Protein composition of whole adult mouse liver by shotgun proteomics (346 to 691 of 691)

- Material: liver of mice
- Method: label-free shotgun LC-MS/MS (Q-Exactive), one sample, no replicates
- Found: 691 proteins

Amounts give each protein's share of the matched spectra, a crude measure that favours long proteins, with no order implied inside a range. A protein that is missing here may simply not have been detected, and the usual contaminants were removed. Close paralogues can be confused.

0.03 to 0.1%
- Aars1 – Alanine--tRNA ligase, cytoplasmic
- Abcb11 – Bile salt export pump
- Acaa1a – 3-ketoacyl-CoA thiolase A, peroxisomal
- Acad11 – Acyl-CoA dehydrogenase family member 11
- Acad8 – Isobutyryl-CoA dehydrogenase, mitochondrial
- Acadsb – Short/branched chain specific acyl-CoA dehydrogenase, mitochondrial
- Acsm3 – Acyl-coenzyme A synthetase ACSM3, mitochondrial
- Acsm5 – Acyl-coenzyme A synthetase ACSM5, mitochondrial
- Actr2 – Actin-related protein 2
- Actr3 – Actin-related protein 3
- Acy3 – N-acyl-aromatic-L-amino acid amidohydrolase (carboxylate-forming)
- Ahsg – Alpha-2-HS-glycoprotein
- Akr7a2 – Aflatoxin B1 aldehyde reductase member 2
- Aldh1a7 – Aldehyde dehydrogenase, cytosolic 1
- Aldh5a1 – Succinate-semialdehyde dehydrogenase, mitochondrial
- Aldoa – Fructose-bisphosphate aldolase A
- Amacr – Alpha-methylacyl-CoA racemase
- Anxa2 – Annexin A2
- Anxa5 – Annexin A5
- Ap1b1 – AP-1 complex subunit beta-1
- Ap2a1 – AP-2 complex subunit alpha-1
- Arf1 – ADP-ribosylation factor 1
- Arhgdia – Rho GDP-dissociation inhibitor 1
- Asgr1 – Asialoglycoprotein receptor 1
- Aspdh – Aspartate dehydrogenase domain-containing protein
- Atl3 – Atlastin-3
- Atox1 – Copper transport protein ATOX1
- Atp1b1 – Sodium/potassium-transporting ATPase subunit beta-1
- Atp2a2 – Sarcoplasmic/endoplasmic reticulum calcium ATPase 2
- Atp5me – ATP synthase F(0) complex subunit e, mitochondrial
- Atp5mg – ATP synthase F(0) complex subunit g, mitochondrial
- Atp5pf – ATP synthase peripheral stalk subunit F6, mitochondrial
- Baat – Bile acid-CoA:amino acid N-acyltransferase
- Bcap31 – B-cell receptor-associated protein 31
- Bckdha – 2-oxoisovalerate dehydrogenase subunit alpha, mitochondrial
- Bdh1 – D-beta-hydroxybutyrate dehydrogenase, mitochondrial
- Blvrb – Flavin reductase (NADPH)
- Bpnt1 – 3'(2'),5'-bisphosphate nucleotidase 1
- C1qbp – Complement component 1 Q subcomponent-binding protein, mitochondrial
- Ca2 – Carbonic anhydrase 2
- Cand1 – Cullin-associated NEDD8-dissociated protein 1
- Canx – Calnexin
- Cct2 – T-complex protein 1 subunit beta
- Cct3 – T-complex protein 1 subunit gamma
- Cct5 – T-complex protein 1 subunit epsilon
- Cdc42 – Cell division control protein 42 homolog
- Ces1c – Carboxylesterase 1C
- Ces2e – Pyrethroid hydrolase Ces2e
- Ces3a – Carboxylesterase 3A
- Cfl1 – Cofilin-1
- Cisd1 – CDGSH iron-sulfur domain-containing protein 1
- Clpp – ATP-dependent Clp protease proteolytic subunit, mitochondrial
- Cltb – Clathrin light chain B
- Cnpy2 – Protein canopy homolog 2
- Coasy – Bifunctional coenzyme A synthase
- Copb1 – Coatomer subunit beta
- Copg1 – Coatomer subunit gamma-1
- Coq8a – Atypical kinase COQ8A, mitochondrial
- Coq9 – Ubiquinone biosynthesis protein COQ9, mitochondrial
- Cox4i1 – Cytochrome c oxidase subunit 4 isoform 1, mitochondrial
- Cox5b – Cytochrome c oxidase subunit 5B, mitochondrial
- Cox6c – Cytochrome c oxidase subunit 6C
- Cpox – Oxygen-dependent coproporphyrinogen-III oxidase, mitochondrial
- Cpt1a – Carnitine O-palmitoyltransferase 1, liver isoform
- Crot – Peroxisomal carnitine O-octanoyltransferase
- Cryz – Quinone oxidoreductase
- Ctnnb1 – Catenin beta-1
- Ctsb – Cathepsin B
- Ctsz – Cathepsin Z
- Cyb5a – Cytochrome b5
- Cyp2c23 – Cytochrome P450 2C44
- Cyp2c54 – Cytochrome P450 2C54
- Cyp2j5 – Cytochrome P450 2J5
- Cyp4a10 – Cytochrome P450 4A10
- Cyp4a14 – Cytochrome P450 4A14
- Cyp4f3 – Cytochrome P450 4F3
- Cyp4v2 – Cytochrome P450 4V2
- Dbi – Acyl-CoA-binding protein
- Dbt – Lipoamide acyltransferase component of branched-chain alpha-keto acid dehydrogenase complex, mitochondrial
- Dcxr – L-xylulose reductase
- Ddb1 – DNA damage-binding protein 1
- Ddc – Aromatic-L-amino-acid decarboxylase
- Ddost – Dolichyl-diphosphooligosaccharide--protein glycosyltransferase 48 kDa subunit
- Ddx39b – Spliceosome RNA helicase Ddx39b
- Ddx5 – Probable ATP-dependent RNA helicase DDX5
- Dlat – Dihydrolipoyllysine-residue acetyltransferase component of pyruvate dehydrogenase complex, mitochondrial
- Dpyd – Dihydropyrimidine dehydrogenase [NADP(+)]
- Dstn – Destrin
- Ech1 – Delta(3,5)-Delta(2,4)-dienoyl-CoA isomerase, mitochondrial
- Eci2 – Enoyl-CoA delta isomerase 2
- Eef1d – Elongation factor 1-delta
- Egfr – Epidermal growth factor receptor
- Eif2s3x – Eukaryotic translation initiation factor 2 subunit 3, X-linked
- Eif3b – Eukaryotic translation initiation factor 3 subunit B
- Eif3f – Eukaryotic translation initiation factor 3 subunit F
- Eif5 – Eukaryotic translation initiation factor 5
- Eif5a – Eukaryotic translation initiation factor 5A-1
- Eprs1 – Bifunctional glutamate/proline--tRNA ligase
- Erap1 – Endoplasmic reticulum aminopeptidase 1
- Erh – Enhancer of rudimentary homolog
- Erp44 – Endoplasmic reticulum resident protein 44
- Esd – S-formylglutathione hydrolase
- Etnppl – Ethanolamine-phosphate phospho-lyase
- Fah – Fumarylacetoacetase
- Fam162a – Protein FAM162A
- Fdps – Farnesyl pyrophosphate synthase
- Fech – Ferrochelatase, mitochondrial
- Fga – Fibrinogen alpha chain
- Fkbp4 – Peptidyl-prolyl cis-trans isomerase FKBP4
- Flnb – Filamin-B
- Fmo1 – Flavin-containing monooxygenase 1
- Fn1 – Fibronectin
- Galm – Galactose mutarotase
- Gbe1 – 1,4-alpha-glucan-branching enzyme
- Gc – Vitamin D-binding protein
- Gcat – 2-amino-3-ketobutyrate coenzyme A ligase, mitochondrial
- Gclc – Glutamate--cysteine ligase catalytic subunit
- Gclm – Glutamate--cysteine ligase regulatory subunit
- Glo1 – Lactoylglutathione lyase
- Glod4 – Glyoxalase domain-containing protein 4
- Glyctk – Glycerate kinase
- Gm6793 – Heterogeneous nuclear ribonucleoprotein A3
- Gne – Bifunctional UDP-N-acetylglucosamine 2-epimerase/N-acetylmannosamine kinase
- Gpt2 – Alanine aminotransferase 2
- Gpx1 – Glutathione peroxidase 1
- Grn – Progranulin
- Gsta4 – Glutathione S-transferase A4
- Gstm2 – Glutathione S-transferase Mu 2
- Gstm6 – Glutathione S-transferase Mu 6
- Gstt2 – Glutathione S-transferase theta-2
- H1-0 – Histone H1.0
- H1-3 – Histone H1.3
- H3-3a – Histone H3.3
- H4c1 – Histone H4
- H6pd – GDH/6PGL endoplasmic bifunctional protein
- Hdhd3 – Haloacid dehalogenase-like hydrolase domain-containing protein 3
- Hebp1 – Heme-binding protein 1
- Hibch – 3-hydroxyisobutyryl-CoA hydrolase, mitochondrial
- Hint1 – Adenosine 5'-monophosphoramidase HINT1
- Hmgb1 – High mobility group protein B1
- Hnrnpab – Heterogeneous nuclear ribonucleoprotein A/B
- Hnrnpf – Heterogeneous nuclear ribonucleoprotein F
- Hnrnph2 – Heterogeneous nuclear ribonucleoprotein H2
- Hnrnpu – Heterogeneous nuclear ribonucleoprotein U
- Hp – Haptoglobin
- Hpx – Hemopexin
- Hsd17b12 – Very-long-chain 3-oxoacyl-CoA reductase
- Hsd17b13 – 17-beta-hydroxysteroid dehydrogenase 13
- Hsd3b5 – NADPH-dependent 3-keto-steroid reductase Hsd3b5
- Hspe1 – 10 kDa heat shock protein, mitochondrial
- Idh3g – Isocitrate dehydrogenase [NAD] subunit gamma 1, mitochondrial
- Isoc2a – Isochorismatase domain-containing protein 2A
- Khk – Ketohexokinase
- Kmo – Kynurenine 3-monooxygenase
- Kpnb1 – Importin subunit beta-1
- Lactb – Serine beta-lactamase-like protein LACTB, mitochondrial
- Lactb2 – Endoribonuclease LACTB2
- Lasp1 – LIM and SH3 domain protein 1
- Ldhd – Probable D-lactate dehydrogenase, mitochondrial
- Letm1 – Mitochondrial proton/calcium exchanger protein
- Lgals9 – Galectin-9
- Lonp1 – Lon protease homolog, mitochondrial
- Lrp1 – Prolow-density lipoprotein receptor-related protein 1
- Lta4h – Leukotriene A-4 hydrolase
- Lypla1 – Acyl-protein thioesterase 1
- Mccc1 – Methylcrotonoyl-CoA carboxylase subunit alpha, mitochondrial
- Mettl26 – Methyltransferase-like 26
- Mgst1 – Microsomal glutathione S-transferase 1
- Mif – Macrophage migration inhibitory factor
- Mlycd – Malonyl-CoA decarboxylase, mitochondrial
- Mpc2 – Mitochondrial pyruvate carrier 2
- Msra – Mitochondrial peptide methionine sulfoxide reductase
- Mtarc1 – Mitochondrial amidoxime-reducing component 1
- Mtch2 – Mitochondrial carrier homolog 2
- Myl6 – Myosin light polypeptide 6
- Naca – Nascent polypeptide-associated complex subunit alpha
- Nadk2 – NAD kinase 2, mitochondrial
- Nat8f1 – N-acetyltransferase 8F1
- Naxe – NAD(P)H-hydrate epimerase
- Ndrg2 – Protein NDRG2
- Ndufa12 – NADH dehydrogenase [ubiquinone] 1 alpha subcomplex subunit 12
- Ndufa2 – NADH dehydrogenase [ubiquinone] 1 alpha subcomplex subunit 2
- Ndufa4 – Cytochrome c oxidase subunit NDUFA4
- Ndufa6 – NADH dehydrogenase [ubiquinone] 1 alpha subcomplex subunit 6
- Ndufa9 – NADH dehydrogenase [ubiquinone] 1 alpha subcomplex subunit 9, mitochondrial
- Ndufb9 – NADH dehydrogenase [ubiquinone] 1 beta subcomplex subunit 9
- Ndufs6 – NADH dehydrogenase [ubiquinone] iron-sulfur protein 6, mitochondrial
- Ndufv1 – NADH dehydrogenase [ubiquinone] flavoprotein 1, mitochondrial
- Ndufv2 – NADH dehydrogenase [ubiquinone] flavoprotein 2, mitochondrial
- Nherf1 – Na(+)/H(+) exchange regulatory cofactor NHE-RF1
- Nit2 – Omega-amidase NIT2
- Nme1 – Nucleoside diphosphate kinase A
- Nqo2 – Ribosyldihydronicotinamide dehydrogenase [quinone]
- Nucb1 – Nucleobindin-1
- Pa2g4 – Proliferation-associated protein 2G4
- Pabpc1 – Polyadenylate-binding protein 1
- Papss2 – Bifunctional 3'-phosphoadenosine 5'-phosphosulfate synthase 2
- Pbld1 – Phenazine biosynthesis-like domain-containing protein 1
- Pcbd1 – Pterin-4-alpha-carbinolamine dehydratase
- Pcbp1 – Poly(rC)-binding protein 1
- Pcbp2 – Poly(rC)-binding protein 2
- Pccb – Propionyl-CoA carboxylase beta chain, mitochondrial
- Pcyt2 – Ethanolamine-phosphate cytidylyltransferase
- Pdha1 – Pyruvate dehydrogenase E1 component subunit alpha, somatic form, mitochondrial
- Pdhb – Pyruvate dehydrogenase E1 component subunit beta, mitochondrial
- Pdia5 – Protein disulfide-isomerase A5
- Pdxk – Pyridoxal kinase
- Pebp1 – Phosphatidylethanolamine-binding protein 1
- Pecr – Peroxisomal trans-2-enoyl-CoA reductase
- Pfn1 – Profilin-1
- Pgrmc1 – Membrane-associated progesterone receptor component 1
- Phb2 – Prohibitin-2
- Phyh – Phytanoyl-CoA dioxygenase, peroxisomal
- Pls3 – Plastin-3
- Pm20d1 – N-fatty-acyl-amino acid synthase/hydrolase PM20D1
- Pon1 – Serum paraoxonase/arylesterase 1
- Pon3 – Serum paraoxonase/lactonase 3
- Ppa2 – Inorganic pyrophosphatase 2, mitochondrial
- Ppia – Peptidyl-prolyl cis-trans isomerase A
- Ppib – Peptidyl-prolyl cis-trans isomerase B
- Ppid – Peptidyl-prolyl cis-trans isomerase D
- Prdx2 – Peroxiredoxin-2
- Prdx3 – Thioredoxin-dependent peroxide reductase, mitochondrial
- Prodh – Proline dehydrogenase 1, mitochondrial
- Prps1 – Ribose-phosphate pyrophosphokinase 1
- Psma2 – Proteasome subunit alpha type-2
- Psmc3 – 26S proteasome regulatory subunit 6A
- Psmc5 – 26S proteasome regulatory subunit 8
- Psmd11 – 26S proteasome non-ATPase regulatory subunit 11
- Psmd3 – 26S proteasome non-ATPase regulatory subunit 3
- Ptbp1 – Polypyrimidine tract-binding protein 1
- Pter – N-acetyltaurine hydrolase
- Pxmp2 – Peroxisomal membrane protein 2
- Rab14 – Ras-related protein Rab-14
- Rab1b – Ras-related protein Rab-1B
- Rab7a – Ras-related protein Rab-7a
- Rack1 – Small ribosomal subunit protein RACK1
- Rad23b – UV excision repair protein RAD23 homolog B
- Ran – GTP-binding nuclear protein Ran
- Rars1 – Arginine--tRNA ligase, cytoplasmic
- Rdh11 – Retinol dehydrogenase 11
- Retsat – All-trans-retinol 13,14-reductase
- Rhoa – Transforming protein RhoA
- Rida – 2-iminobutanoate/2-iminopropanoate deaminase
- Rpl10l – Large ribosomal subunit protein uL16-like
- Rpl11 – Large ribosomal subunit protein uL5
- Rpl12 – Large ribosomal subunit protein uL11
- Rpl13 – Large ribosomal subunit protein eL13
- Rpl14 – Large ribosomal subunit protein eL14
- Rpl17 – Large ribosomal subunit protein uL22
- Rpl18 – Large ribosomal subunit protein eL18
- Rpl18a – Large ribosomal subunit protein eL20
- Rpl21 – Large ribosomal subunit protein eL21
- Rpl23a – Large ribosomal subunit protein uL23
- Rpl24 – Large ribosomal subunit protein eL24
- Rpl26 – Large ribosomal subunit protein uL24
- Rpl27 – Large ribosomal subunit protein eL27
- Rpl28 – Large ribosomal subunit protein eL28
- Rpl30 – Large ribosomal subunit protein eL30
- Rpl32 – Large ribosomal subunit protein eL32
- Rpl37a – Large ribosomal subunit protein eL43
- Rpl4 – Large ribosomal subunit protein uL4
- Rpl7 – Large ribosomal subunit protein uL30
- Rpl8 – Large ribosomal subunit protein uL2
- Rpl9 – Large ribosomal subunit protein uL6
- Rplp2 – Large ribosomal subunit protein P2
- Rps11 – Small ribosomal subunit protein uS17
- Rps13 – Small ribosomal subunit protein uS15
- Rps14 – Small ribosomal subunit protein uS11
- Rps15a – Small ribosomal subunit protein uS8
- Rps16 – Small ribosomal subunit protein uS9
- Rps17 – Small ribosomal subunit protein eS17
- Rps18 – Small ribosomal subunit protein uS13
- Rps19 – Small ribosomal subunit protein eS19
- Rps20 – Small ribosomal subunit protein uS10
- Rps23 – Small ribosomal subunit protein uS12
- Rps26 – Small ribosomal subunit protein eS26
- Rps27a – Ubiquitin-ribosomal protein eS31 fusion protein
- Rps27l – Small ribosomal subunit protein eS27-like
- Rps5 – Small ribosomal subunit protein uS7
- Rps6 – Small ribosomal subunit protein eS6
- Rps7 – Small ribosomal subunit protein eS7
- Rps9 – Small ribosomal subunit protein uS4
- Rpsa – Small ribosomal subunit protein uS2
- Sar1b – Small COPII coat GTPase SAR1B
- Sdhc – Succinate dehydrogenase cytochrome b560 subunit, mitochondrial
- Sdhd – Succinate dehydrogenase [ubiquinone] cytochrome b small subunit, mitochondrial
- Sec23a – Protein transport protein Sec23A
- Sec61a1 – Protein transport protein Sec61 subunit alpha isoform 1
- Sec61b – Protein transport protein Sec61 subunit beta
- Selenbp1 – Methanethiol oxidase
- Sephs2 – Selenide, water dikinase 2
- Serbp1 – SERPINE1 mRNA-binding protein 1
- Serpinc1 – Antithrombin-III
- Sfxn1 – Sideroflexin-1
- Shpk – Sedoheptulokinase
- Slc25a11 – Mitochondrial 2-oxoglutarate/malate carrier protein
- Slc25a15 – Mitochondrial ornithine transporter 1
- Slc25a20 – Mitochondrial carnitine/acylcarnitine carrier protein
- Slc25a3 – Solute carrier family 25 member 3
- Slco1b2 – Solute carrier organic anion transporter family member 1B2
- Snrpb – Small nuclear ribonucleoprotein-associated protein B
- Snx2 – Sorting nexin-2
- Sod2 – Superoxide dismutase [Mn], mitochondrial
- Sptan1 – Spectrin alpha chain, non-erythrocytic 1
- Sqor – Sulfide:quinone oxidoreductase, mitochondrial
- Srsf7 – Serine/arginine-rich splicing factor 7
- St13 – Hsc70-interacting protein
- Sult1d1 – Sulfotransferase 1 family member D1
- Tars1 – Threonine--tRNA ligase 1, cytoplasmic
- Tcp1 – T-complex protein 1 subunit alpha
- Tdo2 – Tryptophan 2,3-dioxygenase
- Timm13 – Mitochondrial import inner membrane translocase subunit Tim13
- Timm8a1 – Mitochondrial import inner membrane translocase subunit Tim8 A
- Tln1 – Talin-1
- Tmem14c – Transmembrane protein 14C
- Tmt1a – UbiE1
- Tmt1b – Thiol S-methyltransferase TMT1B
- Tpm3-rs7 – Tropomyosin 3, related sequence 7
- Tpmt – Thiopurine S-methyltransferase
- Tpp1 – Tripeptidyl-peptidase 1
- Tpp2 – Tripeptidyl-peptidase 2
- Trap1 – Heat shock protein 75 kDa, mitochondrial
- Ttc36 – Tetratricopeptide repeat protein 36
- Ttc38 – Tetratricopeptide repeat protein 38
- Ttc39c – Tetratricopeptide repeat protein 39C
- Tuba4a – Tubulin alpha-4A chain
- Txn – Thioredoxin
- Txn2 – Thioredoxin, mitochondrial
- Txndc5 – Thioredoxin domain-containing protein 5
- Txnrd1 – Thioredoxin reductase 1, cytoplasmic
- Uggt1 – UDP-glucose:glycoprotein glucosyltransferase 1
- Ugt1a6b – UDP-glucuronosyltransferase
- Ugt1a9 – UDP-glucuronosyltransferase 1A9
- Ugt2b34 – UDP-glucuronosyltransferase
- Ugt3a2 – UDP-glucuronosyltransferase 3A2
- Uso1 – General vesicular transport factor p115
- Usp5 – Ubiquitin carboxyl-terminal hydrolase 5
- Vcl – Vinculin
- Vps35 – Vacuolar protein sorting-associated protein 35
- Vwa8 – von Willebrand factor A domain-containing protein 8
- Xylb – Xylulose kinase
- Ywhab – 14-3-3 protein beta/alpha
- Ywhag – 14-3-3 protein gamma
- Ywhaq – 14-3-3 protein theta
- Ywhaz – 14-3-3 protein zeta/delta